## Methanococcus maripaludis MMP0884 Uncharacterized protein

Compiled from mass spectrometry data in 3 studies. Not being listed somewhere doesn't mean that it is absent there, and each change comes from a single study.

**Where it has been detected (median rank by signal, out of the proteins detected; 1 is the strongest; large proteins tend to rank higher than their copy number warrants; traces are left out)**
* cultured cells (Methanococcus maripaludis with Desulfovibrio vulgaris)	#640 of 3000 (1 study)
* cultured cells	#380 of 730 (3 studies, 320 to 420)

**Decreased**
* HR2 coculture sample 300 vs ancestral coculture, in syntrophic coculture of Methanococcus maripaludis and Desulfovibrio vulgaris: 1.6x (n=5)
* HR2 coculture sample 1000 vs ancestral coculture, in syntrophic coculture of Methanococcus maripaludis and Desulfovibrio vulgaris: 6x (n=5)